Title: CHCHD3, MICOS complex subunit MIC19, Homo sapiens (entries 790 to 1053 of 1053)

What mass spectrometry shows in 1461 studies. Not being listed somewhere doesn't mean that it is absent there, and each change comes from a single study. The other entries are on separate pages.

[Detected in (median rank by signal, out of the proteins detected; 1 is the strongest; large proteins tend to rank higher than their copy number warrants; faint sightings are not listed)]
- NCI-H929 cells; rank 2900 of 8500 (1 study)
- Patu-T cells; rank 1700 of 2800 (1 study)
- SU-DIPGXIII cells; rank 1600 of 2600 (1 study)
- stratum corneum; rank 1900 of 3500 (1 study)
- ventricular zone; rank 1600 of 2600 (1 study)
- blood; rank 1900 of 3400 (1 study)
- pelvis; rank 2400 of 5400 (1 study)
- THP-1 macrophages (Homo sapiens with Vaccinia virus); rank 2800 of 7200 (1 study)
- A431/CCKBR cells; rank 2000 of 3500 (1 study)
- pelvis bone marrow; rank 2500 of 5500 (1 study)
- JJN-3 cells; rank 3100 of 8400 (1 study)
- NCH82 cells; rank 1800 of 2600 (1 study)
- giant cell tumor of bone cells; rank 2900 of 7000 (1 study)
- pancreatic stellate cells; rank 2400 of 4200 (1 study)
- endometrium; rank 2300 of 4000 (1 study)
- dental pulp stem cells; rank 2500 of 4400 (1 study)
- BxPC-3 cells; rank 2200 of 3400 (2 studies)
- urothelial tumoroids; rank 2400 of 3800 (1 study)
- MDA-MB-415 cells; rank 2500 of 4000 (1 study)
- urothelial tumor cells; rank 2500 of 3700 (1 study)
- HCC1937 cells; rank 2600 of 4100 (1 study)
- vertebra bone marrow; rank 3000 of 5400 (1 study)
- choroid plexus organoids; rank 3300 of 6300 (1 study)
- monocyte-derived mature dendritic cells (Homo sapiens with Human alphaherpesvirus 1); rank 2700 of 3900 (1 study)
- skull bone marrow; rank 2900 of 4300 (1 study)
- SCaBER cells; rank 3200 of 5400 (1 study)
- cultured breast cell line; rank 3800 of 6900 (1 study)
- HFFF-TERT fibroblasts (Homo sapiens with human cytomegalovirus); rank 4000 of 5800 (1 study)
- lymphoma cell lines; rank 5200 of 9100 (1 study)
- placenta barrier model; rank 4700 of 7000 (1 study)
- LM2 cells; rank 4800 of 7400 (1 study)

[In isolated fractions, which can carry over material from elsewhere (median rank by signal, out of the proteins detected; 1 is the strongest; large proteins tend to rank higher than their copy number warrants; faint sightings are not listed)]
- NCI-H358 tumoroids, extracellular matrix extract; rank 53 of 2500 (1 study)
- HCT116 cells, mitochondria; rank 53 of 1900 (2 studies, 17 to 89)
- HAP1 cells, mitochondria; rank 69 of 2700 (1 study)
- glioblastoma cells, mitochondria-associated membranes; rank 130 of 7500 (1 study)
- K562 cells, mitochondria insoluble fraction; rank 93 of 2700 (1 study)
- SHEP21N cells, membranes; rank 110 of 3200 (1 study)
- induced pluripotent stem cells, mitochondria-enriched membranes; rank 110 of 3300 (1 study)
- activated naive B cells, membranes; rank 37 of 290 (1 study)
- foreskin fibroblasts, nucleus; rank 150 of 4500 (1 study)
- MDA-MB-231 cells, nucleus; rank 170 of 4600 (1 study)
- IMR-90 cells, insoluble fraction; rank 220 of 7300 (1 study)
- SH-SY5Y cells, mitochondria; rank 140 of 3000 (1 study)
- HEK293T cells, mitochondria; rank 150 of 2800 (3 studies, 120 to 220)
- HL-60 cells, SMA-resistant membranes; rank 110 of 1400 (1 study)
- K562 cells, mitochondria; rank 170 of 3100 (1 study)
- HL-60 cells, nucleus; rank 140 of 1900 (1 study)
- umbilical vein endothelial cells, mitochondria; rank 180 of 2900 (1 study)
- lung, insoluble fraction; rank 130 of 1400 (1 study)
- U2OS cells, chromatin; rank 200 of 3100 (1 study)
- HEK293 cells, mitochondria; rank 210 of 3100 (6 studies, 43 to 410)
- iPSC-derived cardiac fibroblast matrix, decellularized extracellular matrix; rank 300 of 5700 (1 study)
- fibroblasts, mitochondria; rank 200 of 2300 (1 study)
- substantia nigra, synaptosomes; rank 140 of 1100 (1 study)
- NCI-H358 cells in decellularized lung scaffold, extracellular matrix extract (Homo sapiens with Rattus norvegicus); rank 230 of 3000 (1 study)
- U2OS cells, mitochondria; rank 200 of 2100 (1 study)
- skeletal muscle, mitochondria-enriched fraction; rank 150 of 1100 (1 study)
- SH-SY5Y cells, plasma membrane; rank 310 of 4600 (1 study)
- K562 cells, NP-40-soluble fraction; rank 340 of 5400 (1 study)
- RPE-1 cells, cell-derived extracellular matrix; rank 160 of 1200 (1 study)
- MDA-MB-231 cells, membranes; rank 340 of 4300 (1 study)
- NCCIT cells, membranes; rank 300 of 3400 (1 study)
- SK-N-AS cells, plasma membrane; rank 350 of 4400 (1 study)
- HEK293 cells, nucleoplasm; rank 310 of 3400 (1 study)
- HEK293F cells, microsomes; rank 320 of 3500 (1 study)
- KE-37 cells, centrosomes; rank 300 of 3000 (1 study)
- dermal fibroblasts, extracellular matrix; rank 210 of 1400 (1 study)
- spinal cord, synaptoneurosomes; rank 420 of 5500 (1 study)
- IMR-5 cells, plasma membrane; rank 390 of 4500 (1 study)
- lung fibroblasts, extracellular matrix; rank 180 of 850 (1 study)
- HCT116 cells, membranes; rank 300 of 2400 (1 study)
- neuroblastoma xenograft, plasma membrane; rank 400 of 4300 (1 study)
- SH-SY5Y cells, extracellular neuromelanin-like granules; rank 270 of 1900 (1 study)
- K562 cells, lysosomes; rank 400 of 3700 (1 study)
- cerebral cortex, synaptoneurosomes; rank 490 of 5400 (1 study)
- MIA PaCa-2 cells, membranes; rank 330 of 2300 (1 study)
- HEK293 cells, Sarkosyl-soluble fraction; rank 400 of 3300 (1 study)
- U2OS cells, mitochondria-enriched membranes; rank 430 of 3900 (1 study)
- engineered vascular tissue, ECM-enriched extract (guanidine); rank 650 of 7800 (1 study)
- HEK293F cells, nucleus; rank 530 of 5100 (1 study)
- MCF7 cells, membrane and organelle fraction; rank 330 of 1800 (1 study)
- 16HBE14o- cells, microvesicles; rank 490 of 3800 (1 study)
- LAPC-4 cells, extracellular vesicles; rank 600 of 5600 (1 study)
- retina, RIPA buffer extract; rank 540 of 4600 (1 study)
- myeloma plasma cells, cell surface; rank 370 of 2000 (1 study)
- cerebral cortex, microvessels; rank 640 of 6100 (1 study)
- SK-N-BE(2)-C cells, plasma membrane; rank 600 of 4900 (1 study)
- engineered vascular tissue, soluble extract; rank 780 of 8100 (1 study)
- substantia nigra, neuromelanin granules; rank 360 of 1800 (1 study)
- adipocytes, mitochondria; rank 390 of 2000 (1 study)
- NLF cells, plasma membrane; rank 580 of 4300 (1 study)
- pancreatic cancer cell lines, nucleus; rank 460 of 2800 (1 study)
- HEK293 cells, polysome fractions 9-10; rank 470 of 2900 (1 study)
- kidney tubulointerstitium, cellular fraction; rank 400 of 2000 (1 study)
- appendix, lysosome-enriched fraction; rank 410 of 2100 (1 study)
- rhabdomyosarcoma cells, membranes; rank 610 of 4500 (1 study)
- Kelly cells, plasma membrane; rank 530 of 3400 (1 study)
- fibroblasts, mitochondria-enriched membranes; rank 510 of 3100 (1 study)
- RPMI 8226 cells, cell surface; rank 500 of 2900 (2 studies, 340 to 660)
- MOLM-13 cells, mitochondria; rank 430 of 2100 (1 study)
- hippocampus, RIPA buffer extract; rank 600 of 4200 (1 study)
- U2OS cells, microtubule-enriched residue; rank 500 of 2800 (1 study)
- A549 cells, nucleus; rank 370 of 1500 (1 study)
- lung adenocarcinoma cell lines, membranes; rank 440 of 2200 (1 study)
- retinal pigment epithelium, mitochondria-enriched fraction; rank 620 of 4100 (1 study)
- BEAS-2B cells, cytoplasm; rank 610 of 3800 (1 study)
- glomerulus, cellular fraction; rank 490 of 2300 (1 study)
- Caco-2 cells, membranes; rank 550 of 2600 (1 study)
- K562 cells, mitochondria soluble fraction; rank 500 of 2200 (1 study)
- RPE1 cells, chromatin; rank 740 of 4600 (1 study)
- HEK293 cells, polysome fractions 11-20; rank 530 of 2300 (1 study)
- pancreatic cancer cell lines, cell surface; rank 680 of 3600 (1 study)
- P493-6 cells, membranes; rank 610 of 2700 (1 study)
- U2OS cells, mitochondrial membranes; rank 710 of 3600 (1 study)
- BLaER1 cells, chromatin; rank 850 of 4800 (1 study)
- SU-DHL-5 cells, chromatin; rank 730 of 3400 (1 study)
- liver, low-speed pellet; rank 750 of 3600 (1 study)
- DOK cells, migrasomes; rank 600 of 2300 (1 study)
- liver, microsomes; rank 790 of 3800 (1 study)
- naive pluripotent stem cells, chromatin; rank 970 of 5600 (1 study)
- iPSC-derived cortical neurons, insoluble fraction; rank 740 of 3200 (1 study)
- kidney organoids, extracellular matrix; rank 780 of 3500 (1 study)
- MCF-7 cells, extracellular vesicles; rank 630 of 2100 (1 study)
- KM12L4a cells, culture medium; rank 720 of 2700 (1 study)
- HEK293T cells, microsomes; rank 1100 of 6400 (1 study)
- SK-BR-3 cells, membranes; rank 710 of 2500 (1 study)
- angular gyrus, sarkosyl-insoluble fraction; rank 1200 of 7500 (1 study)
- L363 cells, cell surface; rank 780 of 3000 (1 study)
- NBL-S cells, plasma membrane; rank 1000 of 4800 (1 study)
- AMO-1 cells, cell surface; rank 750 of 2600 (1 study)
- hippocampus, lysis buffer extract; rank 970 of 4300 (1 study)
- HEK293 cells, exported nanoparticle-condensate complexes; rank 750 of 2500 (1 study)
- BV-173 cells, cell surface; rank 740 of 2500 (1 study)
- kidney organoids, cellular fraction; rank 970 of 4100 (1 study)
- fibroblasts, organelles; rank 1200 of 6700 (1 study)
- fibroblasts, nucleus; rank 1200 of 6600 (1 study)
- PC-3 cells, membranes; rank 1000 of 4600 (1 study)
- fibroblasts, organelles (Homo sapiens with Murine respirovirus); rank 1300 of 6700 (1 study)
- HCT116 cells, nucleus; rank 950 of 3500 (1 study)
- KBM-7 cells, chromatin; rank 910 of 3200 (1 study)
- Huh7 cells, cytoplasm; rank 1200 of 5700 (1 study)
- K562 cells, lysosomal insoluble fraction; rank 980 of 3600 (1 study)
- fibroblasts, nucleus (Homo sapiens with Murine respirovirus); rank 1300 of 6600 (1 study)
- metastatic melanoma tissue, extracellular vesicles; rank 1300 of 6000 (1 study)
- HEK293 cells, soluble fraction; rank 1300 of 4300 (1 study)

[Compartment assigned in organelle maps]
- mitochondrion; U2OS cells, NCI-H1568 cells, NCI-H1975 cells, NCI-H2009 cells, NCI-H727 cells, Flp-In 293 cells, MRC-5 cells, fibroblasts, HFFF2 cells, liver, HEK293 cells, THP-1 cells, iNeurons, iPSC-CMs, A549 cells

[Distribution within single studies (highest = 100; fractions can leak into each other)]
- hepatocytes 100, Kupffer cells 84, hepatic stellate cells 42, liver sinusoidal endothelial cells 31
- HL-60 cells 100, NB4 cells 63, SKM-1 cells 62, OCI-AML2 cells 57, down to SET-2 cells 19
- SK-MEL-3 cells 100, G-361 cells 73, SH-4 cells 68, SK-MEL-1 cells 63, down to RPMI-7951 cells 49
- SU.86.86 cells 100, TT cells 68, KYSE-270 cells 45, COR-L24 cells 21
- fractions of trophectoderm stem cells: nanovesicles 100, whole 52
- vertebra 100, skull 94, pelvis 46
- SNU-387 cells 100, PLC/PRF/5 cells 84, HuH-1 cells 67, PH5CH hepatocytes 63, down to HLF cells 38
- K562 cells 100, SK-MEL-2 cells 92, MCF7 cells 74, NCI-H1975 cells 71, down to SK-MEL-147 cells 47
- AsPC-1 cells 100, MIA PaCa-2 cells 43, Panc 10.05 cells 41, HPAC cells 27, down to SW1990 cells 25
- SNU-387 cells 100, PH5CH-LTm cells 96, PH5CM-LTb1 cells 86, PLC/PRF/5 cells 85, down to HLF cells 38
- KURAMOCHI cells 100, CaOV3 cells 82, OVSAHO cells 81, JHOC-5 cells 55, down to ES-2 cells 39
- fractions of neural stem cells: whole 100, cytosol 98, nucleus 46
- fractions of HEK293T cells: whole 100, SEC61b-positive ER membrane vesicles 40, microsomes 25
- fractions of MDA-MB-231 cells: motile vesicles 100, blebbisomes 82, large extracellular vesicles 34, small extracellular vesicles 1

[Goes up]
- human A375 melanoma cells; vemurafenib (24 h) vs untreated: 1.7-fold (n=3)
- primary human brain astrocytes cultured from healthy cortical tissue; SARS-CoV-2 infection vs mock: 1.6-fold (n=3)
- primary human brain astrocytes cultured from healthy cortical tissue; HIV-1 and SARS-CoV-2 co-infection vs mock: 1.6-fold (n=3)
- 10-week cortical organoids differentiated from human induced pluripotent stem cells vs human induced pluripotent stem cells (UCLiOO017-A-1 line); cortical organoids (IDMA medium) vs undifferentiated iPSCs: 1.6-fold (n=3)
- 10-week cortical organoids differentiated from human induced pluripotent stem cells vs human induced pluripotent stem cells (UCLiOO017-A-1 line); cortical organoids (BrainPhys medium) vs undifferentiated iPSCs: 3-fold (n=3)
- human cultured cells; cysteine vs untreated: 1.6-fold (n=3)
- human neocortex-derived neuroepithelial stem cell cultures; 120 days of differentiation vs undifferentiated stem cells: 2.2-fold (n=2)
- adipocytes differentiated in culture from stromal vascular fraction cells of human subcutaneous adipose tissue; rosiglitazone vs solvent control: 3-fold (n=7)
- esophageal biopsies from people; active eosinophilic esophagitis vs controls without active disease: 1.6-fold (n=15)
- esophageal biopsies from humans; Barrett's esophagus vs normal esophagus: 2.1-fold (n=5)
- human HCC827 lung adenocarcinoma cells; gefitinib-resistant HCC827/GR vs parental HCC827: 1.6-fold (n=3)
- human HEK293 wild-type cells; hypoxia (1% O2, 1 week) vs normoxia (21% O2): 1.5-fold (n=3)
- human HFF-1 foreskin fibroblasts; HCMV infection (72 h) vs mock, in ZAP knockout cells: 1.6-fold (n=4)
- human HT-1080 fibrosarcoma cells; RSL3 vs vehicle (DMSO): 1.3-fold (n=3)
- human HT-1080 cells; PSTK knockout vs wild type, both treated with BSO: 1.5-fold (n=5)
- human Huh7 hepatoma cells; MERS-CoV infection (24 h) vs mock: 1.8-fold (n=3)
- human imBMEP-A immortalized bone marrow erythroid progenitor cells; day 7 vs day 0 of differentiation: 2.6-fold (n=8)
- human iPSC-derived NGN2-induced glutamatergic neurons; differentiation time point 10 vs time point 1: 1.9-fold (n=2)
- human iPSC-derived NGN2-induced glial-free excitatory neurons (igNeurons) differentiated from iPSCs; day 40 neurons vs undifferentiated iPSCs: 1.5-fold (n=3)
- human iPSC-derived cardiomyocytes; day 60 vs day 5 of maturation, wild type: 3.4-fold (n=3)
- human Ff-I01 iPSCs differentiated into hepatocyte-like cells in 2D culture; day 17 of differentiation vs day 0 iPSCs: 1.7-fold (n=2)
- human jejunal enteroids derived from adult stem cells; apical-out suspension culture vs Matrigel culture, both in differentiation medium for 6 days: 1.7-fold (n=4)
- immortalized human KM155C25 skeletal muscle satellite cells; differentiation day 1 (24 h) vs proliferating myoblasts (day -1): 1.3-fold (n=3)
- immortalized human KM155C25 skeletal muscle satellite cells; differentiation day 2 (48 h) vs proliferating myoblasts (day -1): 1.3-fold (n=3)
- immortalized human KM155C25 skeletal muscle satellite cells; differentiation day 4 (96 h) vs proliferating myoblasts (day -1): 1.4-fold (n=3)
- human LM3 hepatocellular carcinoma cells; MALAT1 knockdown vs negative control: 1.5-fold (n=3)
- pancreatic cells differentiated in vitro from human embryonic stem cell line HUES8; day 59 duct-like organoids vs day 13 pancreatic progenitors: 1.4-fold (n=3)
- human PaTu-8902 pancreatic cancer cells; 500 nM brequinar (7 days) vs DMSO: 1.3-fold (n=3)
- human PaTu-8902 pancreatic cancer cells; 5 uM brequinar (7 days) vs DMSO: 1.3-fold (n=3)
- human SH-SY5Y neuroblastoma cells; retinoic acid in 10% FBS for 6 days vs undifferentiated: 1.5-fold (n=3)
- human SH-SY5Y neuroblastoma cells; differentiation for 10 days vs undifferentiated, wild type: 1.8-fold (n=3)
- vastus lateralis skeletal muscle of adult women; long-term endurance training vs untrained, in women: 1.3-fold (n=8)
- human SUM159 breast cancer cells; MZ1-resistant vs parental: 1.5-fold (n=4)
- PMA-differentiated human THP-1 macrophages vs human THP-1 cells; PMA-differentiated M0 macrophages vs undifferentiated THP-1 monocytes: 1.9-fold (n=3)
- chromatin fraction of human U2OS ARH3 knockout cells; olaparib vs DMSO, both ARH3 knockout with 90 min H2O2: 1.7-fold (n=4)
- human UM-Chor1 chordoma cells expressing Cas9; TBXT-inhibiting DARPin D4 vs control DARPin E3_5, both with non-targeting sgRNA: 1.6-fold (n=3)
- tissue-engineered human veins; reconditioning with whole blood vs decellularized: 1.3-fold (n=15)

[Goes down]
- human acute myeloid leukaemia cells; TGS1 knockdown vs control shRNA: 1.7-fold (n=3)
- ascending colon biopsies from pediatric patients; ulcerative colitis affected area vs control: 1.7-fold (n=30)
- primary B cells isolated from human peripheral blood and cultured; EBV infection (4 days) vs uninfected: 1.3-fold (n=3)
- primary B cells isolated from human peripheral blood and cultured; EBV infection (7 days) vs uninfected: 1.3-fold (n=3)
- human BT-549 breast cancer cells vs human MCF-10A breast epithelial cells; BT-549 triple-negative breast cancer cells vs non-tumorigenic MCF-10A cells: 1.8-fold (n=9)
- brain microvessels isolated from post-mortem human cortex; development group (neonates and infants) vs children and adults: 1.8-fold (n=10)
- human cerebral organoids derived from stem cells; day 70 vs day 0 of differentiation: 1.5-fold (n=4)
- human cerebral organoids derived from stem cells; day 120 vs day 0 of differentiation: 1.5-fold (n=4)
- extracellular vesicles isolated from the interstitium of human colon tissue; colon tumour vs non-tumour mucosa: 1.7-fold (n=10)
- human K029A melanoma cells; chronic BRAF-inhibitor resistant vs parental, both DMSO-treated: 1.3-fold (n=3)
- lysosomes isolated by Lyso-IP from human K562 CRISPRi cells (total lysosomal extract); MYLIP knockdown vs non-targeting control: 1.4-fold (n=3)
- membrane proteins from human lung adenocarcinoma cell lines; CL1-5 cell line vs CL1-0 cell line: 2.4-fold (n=3)
- human MDA-MB-231 breast cancer cells; NEDD4 siRNA knockdown vs control siRNA: 1.6-fold (n=3)
- human MIA PaCa-2 pancreatic cancer cells; hydroxychloroquine vs water control: 2.1-fold (n=3)
- iPSC-derived neural stem cells from human donors; 3D neurosphere culture vs 2D monolayer culture: 1.4-fold (n=5)
- full-thickness skin biopsies from leg wounds of healthy older adults; 7 days after wounding vs 1 day after wounding: 1.4-fold (n=14)
- human SKOV3 ovarian cancer cells; PIK3R2 siRNA vs nonspecific siRNA: 2-fold (n=3)
- sonicate fluid from arthroplasty components removed at revision surgery from people; periprosthetic joint infection vs non-infectious arthroplasty failure: 1.7-fold (n=24)
- human THP-1 cells; Semliki Forest virus infection vs mock: 1.7-fold (n=4)

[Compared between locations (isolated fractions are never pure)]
- Homo sapiens; primary adipocytes vs stromal vascular fraction: 1.5-fold higher (n=7)
- extracellular vesicles isolated by density gradient from postmortem brain tissue of individuals with Alzheimer's disease; density fraction 7 (mitochondria-enriched EVs) vs fraction 4 (endo-lysosomal-enriched EVs): 3.8-fold higher (n=8)
- archival FFPE triple-negative breast cancer tissue, laser-microdissected cellular neighborhoods; immune-enriched vs tumor-enriched cellular neighborhood: 1.8-fold lower (n=4)
- Homo sapiens culture medium; CAF secretome vs colorectal cancer cell secretome: 1.7-fold higher (n=9)
- Homo sapiens CD4+ T cells; membrane/organelle fraction vs cytosol, resting cells: 4.6-fold higher (n=3)
- Homo sapiens; CD8+ T cells vs B cells: 1.5-fold lower (n=4)
- Homo sapiens cultured cells; nucleus vs cytoplasm in mock-infected cells: 4.2-fold higher (n=4)
- Homo sapiens; cultured fibroblasts vs cultured keratinocytes: 2.4-fold lower (n=5)
- Homo sapiens; fibroblasts vs iPSCs: 1.3-fold lower (n=3)
- Homo sapiens foreskin fibroblasts; nuclear vs cytoplasmic fraction, mock-infected: 49-fold higher (n=3)
- Homo sapiens; tumor cell regions vs cancer-associated fibroblast regions: 1.6-fold higher (n=3)
- Homo sapiens HEK293F cells; nuclear fraction vs cytoplasmic fraction: quantified only in nucleus input (n=4)
- human HEK293T cells expressing cleavable epitope-tagged REEP5; microsomes vs cell lysate: 2.7-fold lower (n=3)
- human HEK293T cells expressing cleavable epitope-tagged SEC61b; microsomes vs cell lysate: 4.2-fold lower (n=3)
- Homo sapiens; HT-29 cells vs iPSCs: 1.4-fold higher (n=3)
- Homo sapiens iPSC-derived cortical neurons; neurites vs somata, wild-type ZNF804A: 1.5-fold lower (n=5)
- extracellular vesicles from conditioned medium of human Jurkat cells; 30,000 g pellet vs 10,000 g pellet: 2.4-fold lower (n=3)
- extracellular vesicles from conditioned medium of human Jurkat cells; 100,000 g pellet vs 10,000 g pellet: 3-fold lower (n=3)
- Homo sapiens; KURAMOCHI vs NIHOVCAR3 cells: 2-fold higher (n=6)
- Homo sapiens; liver sinusoidal endothelial cells vs hepatocytes: 3.2-fold lower (n=3)
- extracellular vesicles from human MDA-MB-231 breast cancer cells; MoVes vs small EVs: 110-fold higher (n=3)
- human neural stem cells; nucleus vs whole cell input: 2.2-fold lower (n=4)
- human neural stem cells; nucleus vs cytosol: 1.9-fold lower (n=4)
- Homo sapiens; hSYN1::dTomato+ neurons vs SOX2::EGFP+ progenitors at day 40: 1.5-fold higher (n=3)
- Homo sapiens; stroma vs tumor epithelium: 2.1-fold lower (n=15)
- Homo sapiens; skull vs pelvis: 2.1-fold higher (n=15)
- human SW620 colorectal cancer cells; small membrane-bound remnants vs cell lysate: quantified only in SW620 lysate (n=3)

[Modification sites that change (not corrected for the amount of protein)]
- K136 acetylation (Q9NX63): human JJN3 multiple myeloma cells; KANSL2 knockout vs wild type: 1.9-fold lower (n=4)
- K63 acetylation (Q9NX63): human HAP1 cells; HDAC3 knockout with catalytically inactive HDAC3 vs wild type: 1.4-fold lower (n=3)
- S113 phosphorylation (Q9NX63): human BL-2 Burkitt lymphoma cells; 30 min anti-IgM stimulation vs unstimulated, both with DMSO solvent: 2.4-fold higher (n=2)
- S113 phosphorylation (Q9NX63): human OVCAR-8 ovarian cancer cells; brigatinib (2.5 µM, 24 h) vs untreated: 1.6-fold lower (n=3)
- S29 phosphorylation (Q9NX63): human pancreatic ductal adenocarcinoma cells; copanlisib plus subasumstat (24 h) vs vehicle control (24 h): 1.9-fold higher (n=3)
- S40 phosphorylation (Q9NX63): human pluripotent stem cells differentiating into cerebral organoids; 4 days vs 0 min of differentiation: 2.1-fold lower (n=4)
- S40 phosphorylation (Q9NX63): human pluripotent stem cells differentiating into cerebral organoids; 8 days vs 0 min of differentiation: 2.2-fold lower (n=4)
- S44 phosphorylation (Q9NX63): human PANC-1 pancreatic carcinoma cells; vvDD-IL2 vaccinia virus infection vs mock: 1.3-fold higher (n=4)
- S50 phosphorylation (Q9NX63): human 59M ovarian cancer cells; CT45 siRNA vs control siRNA, untreated: 1.7-fold lower (n=4)
- S50 phosphorylation (Q9NX63): human ACHN kidney cancer cells with RICTOR shRNA vs human ACHN kidney cancer cells with scrambled shRNA; RICTOR shRNA vs scrambled shRNA, both not irradiated: 2.1-fold lower (n=4)
- S50 phosphorylation (Q9NX63): human ACHN kidney cancer cells with RICTOR shRNA vs human ACHN kidney cancer cells with scrambled shRNA; RICTOR shRNA vs scrambled shRNA, both after ionizing irradiation: 2.3-fold lower (n=4)
- S50 phosphorylation (Q9NX63): human H1975 lung adenocarcinoma cells; osimertinib-resistant AZR3 vs sensitive parental, both treated with 50 nM osimertinib for 1 h: 1.8-fold higher (n=3)
- S50 phosphorylation (Q9NX63): human MCF7 breast cancer cells; long-term estrogen-deprived (LTED) vs parental, both serum-starved and unstimulated: 3.2-fold higher (n=3)
- S50 phosphorylation (Q9NX63): human MIA PaCa-2 pancreatic cancer cells; MRTX1257 (24 h) vs DMSO: 1.9-fold higher (n=4)
- S50 phosphorylation (Q9NX63): human OVCAR5 ovarian cancer cells; cisplatin for 24 h vs untreated, V5 control cells: 1.6-fold lower (n=4)
- S50 phosphorylation (Q9NX63): human RPE1 epithelial cells; DYRK1B-SFB overexpression (doxycycline, 36 h) vs DYRK1B control line: 2-fold higher (n=2)
- S50 phosphorylation (Q9NX63): differentiated human SGBS adipocytes at day 12; 2 µM rosiglitazone vs solvent control: 2.5-fold higher (n=4)
- S50 phosphorylation (Q9NX63): differentiated human SGBS adipocytes at day 12 vs human SGBS preadipocytes; differentiated adipocytes (solvent) vs preadipocytes: 2.5-fold lower (n=4)
- S50 phosphorylation (Q9NX63): human SW-480 colorectal adenocarcinoma cells; LB-100 (4 µM, 12 h) vs untreated: 1.6-fold lower (n=4)
- Y49 phosphorylation (Q9NX63): human RPE1 epithelial cells; DYRK1B-SFB overexpression (doxycycline, 36 h) vs DYRK1B control line: 2.2-fold higher (n=2)
- Y53 phosphorylation (Q9NX63): human HaCaT cells; 10% serum (10 min) vs untreated: 5.8-fold lower (n=4)